# Transmembrane protein (PA1652) in Pseudomonas aeruginosa [Q9I373]

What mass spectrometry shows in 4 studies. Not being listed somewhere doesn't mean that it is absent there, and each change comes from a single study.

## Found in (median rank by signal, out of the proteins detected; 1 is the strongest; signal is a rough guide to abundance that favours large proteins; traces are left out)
- cultured cells (Pseudomonas aeruginosa with Pseudomonas phage WCHPA-P1)  no. 1300 of 3400 (1 study)
- cultured cells  no. 2000 of 3900 (3 studies, 1600 to 2500)

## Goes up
- Pseudomonas aeruginosa clinical isolate LESB58 grown in cation-adjusted Mueller-Hinton broth | carbenicillin (4 h) vs untreated 4 h control | 2.7-fold (n=4)